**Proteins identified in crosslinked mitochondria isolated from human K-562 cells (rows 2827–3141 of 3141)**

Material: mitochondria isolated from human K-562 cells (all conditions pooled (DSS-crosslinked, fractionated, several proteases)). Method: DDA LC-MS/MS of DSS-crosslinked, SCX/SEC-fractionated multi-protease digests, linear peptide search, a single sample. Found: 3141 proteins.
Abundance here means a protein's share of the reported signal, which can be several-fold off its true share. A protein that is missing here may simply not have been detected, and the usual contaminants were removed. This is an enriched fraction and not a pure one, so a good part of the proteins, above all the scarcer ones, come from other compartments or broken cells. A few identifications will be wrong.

rank	gene	name	abundance (ppm)	usual_location
2827	HEATR1	HEAT repeat-containing protein 1	1.6	nucleus and nucleolus
2828	PCNA	Proliferating cell nuclear antigen	1.6	nucleus
2829	NASP	Nuclear autoantigenic sperm protein	1.5	cytoplasm and nucleus
2830	NUDT12	NAD-capped RNA hydrolase NUDT12	1.5	cytoplasm and peroxisome
2831	PURB	Transcriptional regulator protein Pur-beta	1.5	nucleus
2832	NDUFB2	NADH dehydrogenase [ubiquinone] 1 beta subcomplex subunit 2, mitochondrial	1.5	mitochondrion
2833	MRE11	Double-strand break repair protein MRE11	1.5	nucleus and chromosome
2834	ADCY3	Adenylate cyclase type 3	1.5	cell membrane and cytoplasm
2835	FXR2	RNA-binding protein FXR2	1.5	cytoplasm and cytoplasmic ribonucleoprotein granule
2836	EXT1	Exostosin-1	1.5	Golgi and endoplasmic reticulum
2837	GNA12	Guanine nucleotide-binding protein subunit alpha-12	1.5	cell membrane and lateral cell membrane
2838	ECPAS	Proteasome adapter and scaffold protein ECM29	1.5	endoplasmic reticulum and endosome
2839	GAK	Cyclin-G-associated kinase	1.5	cytoplasm and perinuclear region
2840	AGO2/AGO3	Protein argonaute-2	1.5	cytoplasm and p-body
2841	FLII	Protein flightless-1 homolog	1.5	nucleus and cytoplasm
2842	TOM1	Target of Myb1 membrane trafficking protein	1.5	cytoplasm and endosome membrane
2843	C22orf39	Synaptic plasticity regulator PANTS	1.5	synapse and synaptic cleft
2844	SNRPD2	Small nuclear ribonucleoprotein Sm D2	1.5	cytoplasm and cytosol
2845	MTRES1	Mitochondrial transcription rescue factor 1	1.5	mitochondrion
2846	EFHD2	EF-hand domain-containing protein D2	1.5	membrane raft
2847	EIF4G2	Eukaryotic translation initiation factor 4 gamma 2	1.5	
2848	ALG11	GDP-Man:Man(3)GlcNAc(2)-PP-Dol alpha-1,2-mannosyltransferase	1.5	endoplasmic reticulum
2849	UNG	Uracil-DNA glycosylase	1.4	mitochondrion and nucleus
2850	RAD50	DNA repair protein RAD50	1.4	nucleus and chromosome
2851	ADD2	Beta-adducin	1.4	cytoplasm and cytoskeleton
2852	HVCN1	Voltage-gated hydrogen channel 1	1.4	cell membrane and apical cell membrane
2853	CARHSP1	Calcium-regulated heat-stable protein 1	1.4	cytoplasm and p-body
2854	TRAPPC13	Trafficking protein particle complex subunit 13	1.4	
2855	SBF1	Myotubularin-related protein 5	1.4	cytoplasm and perinuclear region
2856	EIF2B3	Translation initiation factor eIF2B subunit gamma	1.4	cytoplasm and cytosol
2857	ST6GAL1	Beta-galactoside alpha-2,6-sialyltransferase 1	1.4	Golgi and secreted
2858	CLCA1	Calcium-activated chloride channel regulator 1	1.4	secreted and extracellular space
2859	EPHB4	Ephrin type-B receptor 4	1.4	cell membrane
2860	AGL	Glycogen debranching enzyme	1.4	cytoplasm
2861	PPFIA1	Liprin-alpha-1	1.4	cytoplasm and cell cortex
2862	ADSS2	Adenylosuccinate synthetase isozyme 2	1.4	cytoplasm and mitochondrion
2863	LRP6	Low-density lipoprotein receptor-related protein 6	1.4	cell membrane and endoplasmic reticulum
2864	CPED1	Cadherin-like and PC-esterase domain-containing protein 1	1.4	
2865	PLBD1	Phospholipase B-like 1	1.4	lysosome
2866	CDS2	Phosphatidate cytidylyltransferase 2	1.4	endoplasmic reticulum
2867	ARPC5	Actin-related protein 2/3 complex subunit 5	1.4	cytoplasm and cytoskeleton
2868	CUL1	Cullin-1	1.4	
2869	IFNGR1	Interferon gamma receptor 1	1.4	cell membrane
2870	ESD	S-formylglutathione hydrolase	1.4	cytoplasm and cytoplasmic vesicle
2871	POLR2H	DNA-directed RNA polymerases I, II, and III subunit RPABC3	1.3	nucleus and nucleolus
2872	ALYREF	THO complex subunit 4	1.3	nucleus and cytoplasm
2873	CHORDC1	Cysteine and histidine-rich domain-containing protein 1	1.3	
2874	PGLS	6-phosphogluconolactonase	1.3	cytoplasm
2875	SUMO1	Small ubiquitin-related modifier 1	1.3	nucleus and cytoplasm
2876	MIIP	Migration and invasion-inhibitory protein	1.3	
2877	KPNA1	Importin subunit alpha-5	1.3	cytoplasm and nucleus
2878	PRC1	Protein regulator of cytokinesis 1	1.3	nucleus and cytoplasm
2879	HPRT1	Hypoxanthine-guanine phosphoribosyltransferase	1.3	cytoplasm
2880	LRCH3	DISP complex protein LRCH3	1.3	cytoplasm
2881	PARP16	Protein mono-ADP-ribosyltransferase PARP16	1.3	endoplasmic reticulum
2882	IGF2BP2	Insulin-like growth factor 2 mRNA-binding protein 2	1.3	nucleus and cytoplasm
2883	CTU1	Cytoplasmic tRNA 2-thiolation protein 1	1.3	cytoplasm
2884	AMOTL1	Angiomotin-like protein 1	1.3	cell junction and tight junction
2885	RAB12	Ras-related protein Rab-12	1.3	recycling endosome membrane and lysosome
2886	STOML1	Stomatin-like protein 1	1.3	membrane and late endosome membrane
2887	PAM	Peptidyl-glycine alpha-amidating monooxygenase	1.3	cytoplasmic vesicle and secretory vesicle membrane
2888	PGM3	Phosphoacetylglucosamine mutase	1.3	
2889	FYCO1	FYVE and coiled-coil domain-containing protein 1	1.3	cytoplasmic vesicle and autophagosome
2890	ABCA7	Phospholipid-transporting ATPase ABCA7	1.3	cell membrane and Golgi
2891	SLC38A10	Solute carrier family 38 member 10	1.3	membrane
2892	SLC22A23	Solute carrier family 22 member 23	1.3	membrane
2893	PSMA3	Proteasome subunit alpha type-3	1.3	cytoplasm and nucleus
2894	PRPSAP2/PRPSAP1	Phosphoribosyl pyrophosphate synthase-associated protein 2	1.3	
2895	GSS	Glutathione synthetase	1.3	
2896	C2CD2	C2 domain-containing protein 2	1.3	membrane
2897	NUP98	Nuclear pore complex protein Nup98-Nup96	1.3	nucleus and nuclear pore complex
2898	BOLA2	BolA-like protein 2	1.3	cytoplasm and nucleus
2899	CSTB	Cystatin-B	1.2	cytoplasm and nucleus
2900	PAFAH2	Platelet-activating factor acetylhydrolase 2, cytoplasmic	1.2	cytoplasm and membrane
2901	IPO7	Importin-7	1.2	cytoplasm and nucleus
2902	FHOD1	FH1/FH2 domain-containing protein 1	1.2	cytoplasm and cytoskeleton
2903	CCDC50	Coiled-coil domain-containing protein 50	1.2	cytoplasm
2904	WIPF3	WAS/WASL-interacting protein family member 3	1.2	cytoplasm
2905	TOP3B	DNA topoisomerase 3-beta-1	1.2	
2906	PCM1	Pericentriolar material 1 protein	1.2	cytoplasm and cytoskeleton
2907	RBM14/RBM4	RNA-binding protein 14	1.2	nucleus and nucleolus
2908	LRIG2	Leucine-rich repeats and immunoglobulin-like domains protein 2	1.2	cell membrane and cytoplasm
2909	ANAPC1	Anaphase-promoting complex subunit 1	1.2	
2910	GOLGA1	Golgin subfamily A member 1	1.2	Golgi and cytoplasmic vesicle
2911	FYN	Tyrosine-protein kinase Fyn	1.2	cytoplasm and nucleus
2912	PNPLA4	Patatin-like phospholipase domain-containing protein 4	1.2	mitochondrion
2913	GNB1L	Guanine nucleotide-binding protein subunit beta-like protein 1	1.2	cytoplasm and nucleus
2914	CDK17	Cyclin-dependent kinase 17	1.2	
2915	RCSD1	CapZ-interacting protein	1.2	
2916	MFAP3	Microfibril-associated glycoprotein 3	1.2	cell membrane
2917	SLC26A2	Sulfate transporter	1.2	cell membrane and apical cell membrane
2918	STAT3	Signal transducer and activator of transcription 3	1.2	cytoplasm and nucleus
2919	CDC42EP4	Cdc42 effector protein 4	1.2	endomembrane system and cytoplasm
2920	PTPN11	Tyrosine-protein phosphatase non-receptor type 11	1.2	cytoplasm and nucleus
2921	CELF2	CUGBP Elav-like family member 2	1.2	nucleus and cytoplasm
2922	ADO	2-aminoethanethiol dioxygenase	1.2	
2923	GDAP2	Ganglioside-induced differentiation-associated protein 2	1.2	
2924	CAPN2	Calpain-2 catalytic subunit	1.2	cytoplasm and cell membrane
2925	EIF2B4	Translation initiation factor eIF2B subunit delta	1.2	cytoplasm and cytosol
2926	SF3B2	Splicing factor 3B subunit 2	1.2	nucleus
2927	PDP1	[Pyruvate dehydrogenase [acetyl-transferring]]-phosphatase 1, mitochondrial	1.2	mitochondrion
2928	VPS33B	Vacuolar protein sorting-associated protein 33B	1.2	late endosome membrane and lysosome
2929	TM9SF1	Transmembrane 9 superfamily member 1	1.2	lysosome and cytoplasmic vesicle
2930	GAGE2D/GAGE2E/GAGE10/…	G antigen 2D	1.2	
2931	PDLIM7	PDZ and LIM domain protein 7	1.2	cytoplasm and cytoskeleton
2932	GALK1	Galactokinase	1.2	
2933	TAP2	Antigen peptide transporter 2	1.2	endoplasmic reticulum
2934	TARDBP	TAR DNA-binding protein 43	1.2	nucleus and cytoplasm
2935	SYNE2	Nesprin-2	1.1	nucleus and sarcoplasmic reticulum membrane
2936	KCTD5	BTB/POZ domain-containing protein KCTD5	1.1	cytoplasm and cytosol
2937	DTX2	Probable E3 ubiquitin-protein ligase DTX2	1.1	cytoplasm and nucleus
2938	NRDC	Nardilysin	1.1	mitochondrion and cell projection
2939	ARAP1	Arf-GAP with Rho-GAP domain, ANK repeat and PH domain-containing protein 1	1.1	cytoplasm and Golgi
2940	MAPRE2	Microtubule-associated protein RP/EB family member 2	1.1	cytoplasm and cytoskeleton
2941	IL13RA1	Interleukin-13 receptor subunit alpha-1	1.1	membrane
2942	SPAST	Spastin	1.1	membrane and endoplasmic reticulum
2943	FKBP10	Peptidyl-prolyl cis-trans isomerase FKBP10	1.1	endoplasmic reticulum
2944	ARHGAP18	Rho GTPase-activating protein 18	1.1	cytoplasm
2945	LIG3	DNA ligase 3	1.1	mitochondrion and nucleus
2946	RIOK1	Serine/threonine-protein kinase RIO1	1.1	cytoplasm and cytosol
2947	PLCB3	1-phosphatidylinositol 4,5-bisphosphate phosphodiesterase beta-3	1.1	cytoplasm and membrane
2948	PSMG1	Proteasome assembly chaperone 1	1.1	cytoplasm and endoplasmic reticulum
2949	EIF3H	Eukaryotic translation initiation factor 3 subunit H	1.1	cytoplasm
2950	VPS37B	Vacuolar protein sorting-associated protein 37B	1.1	late endosome membrane
2951	AGO3/AGO2/AGO1	Protein argonaute-3	1.1	cytoplasm and p-body
2952	BCL2L12	Bcl-2-like protein 12	1.1	
2953	PTPN9	Tyrosine-protein phosphatase non-receptor type 9	1.1	cytoplasm
2954	GALNT10	Polypeptide N-acetylgalactosaminyltransferase 10	1.1	Golgi
2955	NEU3	Sialidase-3	1.1	cell membrane and membrane
2956	LGALS3	Galectin-3	1	cytoplasm and nucleus
2957	CNOT1	CCR4-NOT transcription complex subunit 1	1	cytoplasm and p-body
2958	BAZ1A	Bromodomain adjacent to zinc finger domain protein 1A	1	nucleus
2959	HK2	Hexokinase-2	1	mitochondrion and cytoplasm
2960	EIF3B	Eukaryotic translation initiation factor 3 subunit B	1	cytoplasm and stress granule
2961	POLR2B	DNA-directed RNA polymerase II subunit RPB2	1	nucleus
2962	RETREG3	Reticulophagy regulator 3	1	endoplasmic reticulum
2963	CEP63	Centrosomal protein of 63 kDa	1	cytoplasm and cytoskeleton
2964	LNX2	Ligand of Numb protein X 2	1	
2965	UBASH3B	Ubiquitin-associated and SH3 domain-containing protein B	1	cytoplasm and nucleus
2966	SLC26A6	Solute carrier family 26 member 6	1	cell membrane and apical cell membrane
2967	NMT1	Glycylpeptide N-tetradecanoyltransferase 1	1	cytoplasm and cytosol
2968	TGOLN2	Trans-Golgi network integral membrane protein 2	1	cell membrane and Golgi
2969	PLAA	Phospholipase A-2-activating protein	1	nucleus and cytoplasm
2970	ISYNA1	Inositol-3-phosphate synthase 1	1	cytoplasm
2971	CHEK1	Serine/threonine-protein kinase Chk1	0.99	nucleus and chromosome
2972	EDEM1	ER degradation-enhancing alpha-mannosidase-like protein 1	0.98	endoplasmic reticulum
2973	GTF2I	General transcription factor II-I	0.98	cytoplasm and nucleus
2974	MST1R	Macrophage-stimulating protein receptor	0.98	membrane
2975	DTNA	Dystrobrevin alpha	0.98	cytoplasm and synapse
2976	MOSPD2	Motile sperm domain-containing protein 2	0.96	endoplasmic reticulum
2977	BOP1	Ribosome biogenesis protein BOP1	0.96	nucleus and nucleolus
2978	APPL1	DCC-interacting protein 13-alpha	0.96	early endosome membrane and nucleus
2979	NUP35	Nucleoporin NUP35	0.95	nucleus and nuclear pore complex
2980	GOT1	Aspartate aminotransferase, cytoplasmic	0.95	cytoplasm
2981	PCLAF	PCNA-associated factor	0.95	nucleus and cytoplasm
2982	PRRC2C	Protein PRRC2C	0.95	cytoplasm and stress granule
2983	SRPK2	SRSF protein kinase 2	0.94	cytoplasm and nucleus
2984	TTC1	Tetratricopeptide repeat protein 1	0.93	
2985	FAM210B	Protein FAM210B, mitochondrial	0.93	mitochondrion
2986	CCDC124	Coiled-coil domain-containing protein 124	0.92	cytoplasm and cytoskeleton
2987	METTL9	Protein-L-histidine N-pros-methyltransferase	0.91	endoplasmic reticulum and mitochondrion
2988	TCAF1	TRPM8 channel-associated factor 1	0.91	cell membrane
2989	TRIP12	E3 ubiquitin-protein ligase TRIP12	0.91	nucleus and nucleoplasm
2990	CSNK1D/CSNK1E	Casein kinase I isoform delta	0.91	cytoplasm and nucleus
2991	IDH1	Isocitrate dehydrogenase [NADP] cytoplasmic	0.9	cytoplasm and cytosol
2992	ATP2C1	Calcium-transporting ATPase type 2C member 1	0.9	Golgi
2993	MICALL2	MICAL-like protein 2	0.89	cell membrane and cell junction
2994	CCDC175	Coiled-coil domain-containing protein 175	0.87	
2995	YBX3	Y-box-binding protein 3	0.87	cytoplasm and nucleus
2996	PELO	Protein pelota homolog	0.85	cytoplasm
2997	RSPRY1	RING finger and SPRY domain-containing protein 1	0.85	secreted
2998	PSMD10	26S proteasome non-ATPase regulatory subunit 10	0.85	cytoplasm and nucleus
2999	SNX6	Sorting nexin-6	0.84	early endosome and early endosome membrane
3000	SPCS3	Signal peptidase complex subunit 3	0.84	endoplasmic reticulum
3001	ATXN2	Ataxin-2	0.84	cytoplasm
3002	JPT2	Jupiter microtubule associated homolog 2	0.83	cytoplasm and nucleus
3003	RSL1D1	Ribosomal L1 domain-containing protein 1	0.83	nucleus and nucleolus
3004	TMOD1	Tropomodulin-1	0.83	cytoplasm and cytoskeleton
3005	PSMD1	26S proteasome non-ATPase regulatory subunit 1	0.83	
3006	GPD1L	Glycerol-3-phosphate dehydrogenase 1-like protein	0.83	cytoplasm
3007	HDDC2	5'-deoxynucleotidase HDDC2	0.82	
3008	GPX4	Phospholipid hydroperoxide glutathione peroxidase GPX4	0.8	mitochondrion and cytoplasm
3009	SMC2	Structural maintenance of chromosomes protein 2	0.8	nucleus and cytoplasm
3010	ARL13B	ADP-ribosylation factor-like protein 13B	0.79	cell projection and cilium membrane
3011	STRN4	Striatin-4	0.78	cytoplasm
3012	NOTCH1	Neurogenic locus notch homolog protein 1	0.78	cell membrane and late endosome membrane
3013	LZTS2	Leucine zipper putative tumor suppressor 2	0.78	cytoplasm and cytoskeleton
3014	LASP1	LIM and SH3 domain protein 1	0.78	cytoplasm and cell cortex
3015	ADAM8	Disintegrin and metalloproteinase domain-containing protein 8	0.78	membrane
3016	TPP2	Tripeptidyl-peptidase 2	0.78	cytoplasm and nucleus
3017	LAMA5	Laminin subunit alpha-5	0.77	secreted and extracellular space
3018	NAA25	N-alpha-acetyltransferase 25, NatB auxiliary subunit	0.77	cytoplasm
3019	PPP1R16A	Protein phosphatase 1 regulatory subunit 16A	0.77	cell membrane
3020	TMF1	TATA element modulatory factor	0.76	cytoplasm and nucleus
3021	APOBR	Apolipoprotein B receptor	0.76	cell membrane
3022	ARFIP1	Arfaptin-1	0.76	Golgi
3023	AP5Z1	AP-5 complex subunit zeta-1	0.76	cytoplasm and nucleus
3024	UQCR11	Cytochrome b-c1 complex subunit 10	0.76	mitochondrion
3025	BTF3L4	Transcription factor BTF3 homolog 4	0.76	
3026	LRG1	Leucine-rich alpha-2-glycoprotein	0.76	secreted
3027	CSNK1G1	Casein kinase I isoform gamma-1	0.75	cytoplasm
3028	SMARCA5	SWI/SNF-related matrix-associated actin-dependent regulator of chromatin subfamily A member 5	0.75	nucleus and chromosome
3029	DBNL	Drebrin-like protein	0.75	cytoplasm and cytoskeleton
3030	GSE1	Genetic suppressor element 1	0.74	
3031	PSMB2	Proteasome subunit beta type-2	0.74	cytoplasm and nucleus
3032	MCM5	DNA replication licensing factor MCM5	0.73	nucleus and chromosome
3033	CIAPIN1	Anamorsin	0.72	cytoplasm and nucleus
3034	TMEM115	Transmembrane protein 115	0.72	Golgi
3035	PPP1R12C	Protein phosphatase 1 regulatory subunit 12C	0.72	cytoplasm and cytoskeleton
3036	NUP205	Nuclear pore complex protein Nup205	0.7	nucleus and nuclear pore complex
3037	NUTF2	Nuclear transport factor 2	0.7	cytoplasm and cytosol
3038	CDC20	Cell division cycle protein 20 homolog	0.7	cytoplasm and cytoskeleton
3039	PLCB4	1-phosphatidylinositol 4,5-bisphosphate phosphodiesterase beta-4	0.7	cell membrane
3040	MICALL1	MICAL-like protein 1	0.7	recycling endosome membrane and late endosome membrane
3041	SNRPF	Small nuclear ribonucleoprotein F	0.7	cytoplasm and cytosol
3042	SELENOS	Selenoprotein S	0.69	endoplasmic reticulum and cytoplasm
3043	DCUN1D3	DCN1-like protein 3	0.68	cell membrane and cytoplasm
3044	SNX2	Sorting nexin-2	0.67	early endosome membrane and cell projection
3045	USP5	Ubiquitin carboxyl-terminal hydrolase 5	0.67	cytoplasm and stress granule
3046	METTL13	eEF1A lysine and N-terminal methyltransferase	0.66	cytoplasm and nucleus
3047	RUNX1	Runt-related transcription factor 1	0.66	nucleus
3048	MYBBP1A	Myb-binding protein 1A	0.66	cytoplasm and nucleus
3049	OBSL1	Obscurin-like protein 1	0.65	cytoplasm and cytoskeleton
3050	DHX36	ATP-dependent DNA/RNA helicase DHX36	0.65	nucleus and cytoplasm
3051	MARK3	MAP/microtubule affinity-regulating kinase 3	0.65	cell membrane and cell projection
3052	PANK4	4'-phosphopantetheine phosphatase	0.64	cytoplasm
3053	PRELID1	PRELI domain-containing protein 1, mitochondrial	0.64	mitochondrion
3054	BCL2	Apoptosis regulator Bcl-2	0.63	mitochondrion and nucleus
3055	SRSF9	Serine/arginine-rich splicing factor 9	0.63	nucleus
3056	OFD1	Centriole and centriolar satellite protein OFD1	0.61	cytoplasm and cytoskeleton
3057	ATF6B	Cyclic AMP-dependent transcription factor ATF-6 beta	0.6	endoplasmic reticulum and nucleus
3058	SLC39A14	Metal cation symporter ZIP14	0.6	cell membrane and apical cell membrane
3059	TRAF7	E3 ubiquitin-protein ligase TRAF7	0.6	cytoplasmic vesicle and cytoplasm
3060	ADGRL1	Adhesion G protein-coupled receptor L1	0.6	cell membrane and cell projection
3061	PCNP	PEST proteolytic signal-containing nuclear protein	0.58	nucleus
3062	PALS1	Protein PALS1	0.56	Golgi and cell membrane
3063	STAU2	Double-stranded RNA-binding protein Staufen homolog 2	0.56	cytoplasm and nucleus
3064	FAF1	FAS-associated factor 1	0.56	nucleus
3065	TIMM13	Mitochondrial import inner membrane translocase subunit Tim13	0.55	mitochondrion
3066	SLC9B2	Sodium/hydrogen exchanger 9B2	0.55	cell membrane and mitochondrion
3067	TOMM34	Mitochondrial import receptor subunit TOM34	0.54	cytoplasm and mitochondrion
3068	CCDC9	Coiled-coil domain-containing protein 9	0.54	
3069	TYMS	Thymidylate synthase	0.53	nucleus and cytoplasm
3070	TMSB10	Thymosin beta-10	0.53	cytoplasm and cytoskeleton
3071	FAM171A1	Protein FAM171A1	0.53	cell membrane
3072	TMEM63B	Mechanosensitive cation channel TMEM63B	0.53	cell membrane and endoplasmic reticulum
3073	RRP8	Ribosomal RNA-processing protein 8	0.53	nucleus and nucleolus
3074	HTATSF1	17S U2 SnRNP complex component HTATSF1	0.53	nucleus and chromosome
3075	C1orf43	Protein C1orf43	0.52	membrane and Golgi
3076	VPS16	Vacuolar protein sorting-associated protein 16 homolog	0.52	late endosome membrane and lysosome
3077	PDLIM5	PDZ and LIM domain protein 5	0.52	postsynaptic density and presynapse
3078	VPS33A	Vacuolar protein sorting-associated protein 33A	0.51	cytoplasmic vesicle and late endosome membrane
3079	MRAP2	Melanocortin-2 receptor accessory protein 2	0.5	cell membrane and endoplasmic reticulum
3080	DAGLB	Diacylglycerol lipase-beta	0.5	cell membrane
3081	PAK4	Serine/threonine-protein kinase PAK 4	0.5	cytoplasm
3082	CCNB2	G2/mitotic-specific cyclin-B2	0.49	
3083	VPS25	Vacuolar protein-sorting-associated protein 25	0.47	cytoplasm and endosome membrane
3084	DDX23	Probable ATP-dependent RNA helicase DDX23	0.46	nucleus and chromosome
3085	KTI12	Protein KTI12 homolog	0.46	
3086	NOP58	Nucleolar protein 58	0.46	nucleus and nucleolus
3087	RAI14	Ankycorbin	0.46	cytoplasm and cytoskeleton
3088	CORO2A	Coronin-2A	0.46	
3089	HNRNPUL2	Heterogeneous nuclear ribonucleoprotein U-like protein 2	0.45	nucleus
3090	EXOSC6	Exosome complex component MTR3	0.44	cytoplasm and nucleus
3091	FAM120A	Constitutive coactivator of PPAR-gamma-like protein 1	0.43	cytoplasm and cell membrane
3092	PRICKLE3	Prickle planar cell polarity protein 3	0.42	cytoplasm and cell membrane
3093	NDST1/NDST2	Bifunctional heparan sulfate N-deacetylase/N-sulfotransferase 1	0.41	Golgi
3094	PGM2	Phosphopentomutase	0.41	cytoplasm and cytosol
3095	VPS4B	Vacuolar protein sorting-associated protein 4B	0.4	late endosome membrane
3096	PGAP6	Post-GPI attachment to proteins factor 6	0.38	cell membrane and lysosome
3097	PSEN1	Presenilin-1	0.38	endoplasmic reticulum and Golgi
3098	B4GALNT4	N-acetyl-beta-glucosaminyl-glycoprotein 4-beta-N-acetylgalactosaminyltransferase 1	0.38	Golgi
3099	WASL	Actin nucleation-promoting factor WASL	0.38	cytoplasm and cytoskeleton
3100	BLTP1	Bridge-like lipid transfer protein family member 1	0.37	cell membrane and endoplasmic reticulum
3101	WASHC2C/WASHC2A	WASH complex subunit 2C	0.37	early endosome membrane and cell membrane
3102	MTRFR	Mitochondrial translation release factor in rescue	0.37	mitochondrion
3103	EP400/EP400P1	E1A-binding protein p400	0.37	nucleus
3104	TRA2A	Transformer-2 protein homolog alpha	0.36	nucleus
3105	NBR1	Next to BRCA1 gene 1 protein	0.35	cytoplasm and cytoplasmic vesicle
3106	CSNK1G3/CSNK1G1/CSNK1G2	Casein kinase I isoform gamma-3	0.35	cytoplasm
3107	UGCG	Ceramide glucosyltransferase	0.34	Golgi
3108	KLF16	Krueppel-like factor 16	0.34	nucleus
3109	ENTPD6	Ectonucleoside triphosphate diphosphohydrolase 6	0.33	Golgi and secreted
3110	GSPT1/GSPT2	Eukaryotic peptide chain release factor GTP-binding subunit ERF3A	0.31	
3111	MAGEA4/MAGEA9/MAGEA10	Melanoma-associated antigen 4	0.3	
3112	DDX24	ATP-dependent RNA helicase DDX24	0.3	cytoplasm and nucleus
3113	HMBS	Porphobilinogen deaminase	0.29	cytoplasm and cytosol
3114	GRB10	Growth factor receptor-bound protein 10	0.28	cytoplasm
3115	HMGA2	High mobility group protein HMGI-C	0.27	nucleus
3116	RNF185	E3 ubiquitin-protein ligase RNF185	0.26	mitochondrion and endoplasmic reticulum
3117	EIF4G3	Eukaryotic translation initiation factor 4 gamma 3	0.24	
3118	LUC7L	Putative RNA-binding protein Luc7-like 1	0.23	
3119	RRP15	RRP15-like protein	0.23	
3120	NRROS	Transforming growth factor beta activator LRRC33	0.2	cell membrane and endoplasmic reticulum
3121	ADIPOR1	Adiponectin receptor protein 1	0.19	cell membrane
3122	RNF167	E3 ubiquitin-protein ligase RNF167	0.18	lysosome and endosome membrane
3123	ATF6	Cyclic AMP-dependent transcription factor ATF-6 alpha	0.17	endoplasmic reticulum and Golgi
3124	ZPR1	Zinc finger protein ZPR1	0.17	nucleus and nucleolus
3125	MAGED2	Melanoma-associated antigen D2	0.15	
3126	FZD3	Frizzled-3	0.15	membrane and cell membrane
3127	PPID	Peptidyl-prolyl cis-trans isomerase D	0.13	cytoplasm and nucleus
3128	TRMT2A	tRNA (uracil-5-)-methyltransferase homolog A	0.12	cytoplasm and cytosol
3129	MTSS2	Protein MTSS 2	0.1	cytoplasm and cell projection
3130	CHMP3	Charged multivesicular body protein 3	0.06	cytoplasm and cytosol
3131	ECH1	Delta(3,5)-Delta(2,4)-dienoyl-CoA isomerase, mitochondrial	0.00002	mitochondrion and peroxisome
3132	OAT	Ornithine aminotransferase, mitochondrial	0.00002	mitochondrion
3133	ACTA1/ACTC1/ACTG2/…	Actin, alpha skeletal muscle	0.0000079	cytoplasm and cytoskeleton
3134	B4GALT3	Beta-1,4-galactosyltransferase 3	0.0000013	Golgi
3135	ALAS1	5-aminolevulinate synthase, non-specific, mitochondrial	0.00000000000000078	mitochondrion
3136	ALG2	Alpha-1,3/1,6-mannosyltransferase ALG2	0.00000000000000039	endoplasmic reticulum
3137	MMAB	Corrinoid adenosyltransferase MMAB	0.00000000000000024	mitochondrion
3138	ITPRIP	Inositol 1,4,5-trisphosphate receptor-interacting protein	0.00000000000000016	cell membrane and nucleus
3139	TMPO	Lamina-associated polypeptide 2, isoform alpha	0.00000000000000009	nucleus and chromosome
3140	DYNLL1/DYNLL2	Dynein light chain 1, cytoplasmic	0.000000000000000035	cytoplasm and cytoskeleton
3141	KHDRBS1	KH domain-containing, RNA-binding, signal transduction-associated protein 1	0.000000000000000031	nucleus and cytoplasm